# YPT1 GTP-binding protein YPT1 in Saccharomyces cerevisiae

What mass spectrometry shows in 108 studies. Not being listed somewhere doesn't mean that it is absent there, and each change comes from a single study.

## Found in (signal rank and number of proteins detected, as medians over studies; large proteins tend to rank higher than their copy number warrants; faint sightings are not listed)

- cultured cells	#450 of 2900 (90 studies, middle half 350 to 590)
- colonies	#710 of 2500 (1 study)
- meiotic cells	#720 of 2600 (1 study)

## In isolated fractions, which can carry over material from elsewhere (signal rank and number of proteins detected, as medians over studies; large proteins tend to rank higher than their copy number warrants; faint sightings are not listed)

- cultured cells, vacuolar membrane	#60 of 2600 (1 study)
- cultured cells, carbonate-washed membranes	#81 of 2900 (1 study)
- cultured cells, ER membranes, Elo3 immunoisolation	#80 of 2100 (1 study)
- cultured cells, 12,000 g pellet	#140 of 3600 (1 study)
- cultured cells, 6,000 g pellet	#160 of 4000 (1 study)
- cultured cells, 24,000 g pellet	#170 of 3400 (1 study)
- cultured cells, ER membranes, Rtn1 immunoisolation	#130 of 1600 (1 study)
- cultured cells, crude membranes	#250 of 3500 (1 study)
- cultured cells, 1,000 g pellet	#320 of 3900 (1 study)
- cultured cells, 3,000 g pellet	#320 of 3900 (1 study)
- cultured cells, vacuoles	#230 of 1600 (4 studies, 160 to 460)
- cultured cells, 78,000 g pellet	#310 of 2800 (1 study)
- cultured cells, nucleus	#360 of 3300 (1 study)
- cultured cells, monosome fraction F1	#200 of 1000 (1 study)
- cultured cells, mitochondria	#360 of 2900 (4 studies, 280 to 770)
- cultured cells, polysome fraction F2 (disomes)	#240 of 920 (1 study)
- cultured cells, insoluble fraction	#440 of 3000 (2 studies, 410 to 460)
- cultured cells, polysome fraction F3	#250 of 840 (1 study)
- cultured cells, soluble fraction	#400 of 1800 (3 studies, 330 to 800)
- cultured cells, cytosol	#700 of 2600 (1 study)

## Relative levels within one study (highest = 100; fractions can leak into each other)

- fractions of cultured cells: ER membranes, Rtn1 immunoisolation 100, carbonate-washed membranes 63, crude membranes 30, whole 18
- fractions of cultured cells: 12,000 g pellet 100, 6,000 g pellet 90, 24,000 g pellet 74, 3,000 g pellet 53, down to cytosol 12

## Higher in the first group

- psr1 psr2 double deletion vs wild type — Saccharomyces cerevisiae P1 strain colonies grown 4 days on GMA medium — 1.5× (n=3)
- nitrogen limitation (C/N 30) vs carbon limitation — Saccharomyces cerevisiae chemostat cultures at dilution rate 0.2 per hour — 2.3× (n=2)
- nitrogen limitation (C/N 50) vs carbon limitation — Saccharomyces cerevisiae chemostat cultures at dilution rate 0.2 per hour — 4.2× (n=2)
- nitrogen limitation (C/N 115) vs carbon limitation — Saccharomyces cerevisiae chemostat cultures at dilution rate 0.2 per hour — 3.9× (n=2)
- 12 °C vs 30 °C — Saccharomyces cerevisiae bioethanol strain Ethanol Red grown in anaerobic glucose-limited chemostats — 2.6× (n=3)
- atg13 deletion vs wild type, both under nitrogen starvation — Saccharomyces cerevisiae W303-derived yeast cells — 1.9× (n=3)
- atg13 pho81 double deletion vs wild type, both under nitrogen starvation — Saccharomyces cerevisiae W303-derived yeast cells — 1.8× (n=3)
- 37 °C vs 23 °C in wild type — mitochondria isolated from Saccharomyces cerevisiae YPH499 cells — 1.7× (n=4)

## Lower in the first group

- 0.45 mM H2O2 (15 min) vs untreated, monosome fraction — sucrose gradient fractions of formaldehyde-crosslinked cytoplasmic extracts from Saccharomyces cerevisiae BY4741 cells — 1.9× (n=4)

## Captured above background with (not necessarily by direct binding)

- Taf2ΔC1261-Flag pull-down vs untagged strain — anti-FLAG pull-downs from Saccharomyces cerevisiae cells — quantified only in Taf2 truncated (n=3)
- Phb2-FLAG pull-down vs untagged wild-type control, LDS elution — anti-FLAG pull-downs from lysed mitochondria of Saccharomyces cerevisiae — 5.3× (n=3)

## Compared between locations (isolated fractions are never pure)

- Elo3-isolated ER membranes vs whole cell lysate — Saccharomyces cerevisiae cells expressing Elo3 bait grown in SCD complete medium — 8.9× higher (n=3)
- Rtn1-isolated ER membranes vs whole cell lysate — Saccharomyces cerevisiae cells expressing Rtn1 bait grown in SCD complete medium — 7.7× higher (n=3)

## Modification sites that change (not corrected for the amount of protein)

- S174 phosphorylation (P01123): rapamycin for 1 h vs untreated, in npr1 deletion cells — Saccharomyces cerevisiae cells grown in synthetic dextrose complete medium — 1.6× lower (n=3)
- S174 phosphorylation (P01123): 8 days of starvation vs exponential growth, both untreated — Saccharomyces cerevisiae cells grown in SD medium — 70× higher (n=3)
- S174 phosphorylation (P01123): starvation vs exponential growth — Saccharomyces cerevisiae BY4741 cells — 23× higher (n=2)
- S3 phosphorylation (P01123): rapamycin for 1 h vs untreated, in npr1 deletion cells — Saccharomyces cerevisiae cells grown in synthetic dextrose complete medium — 3.6× higher (n=3)
- S3 phosphorylation (P01123): nitrogen starvation vs exponential growth, wild type — Saccharomyces cerevisiae wild-type cells grown in synthetic dextrose complete medium — 2.7× higher (n=6)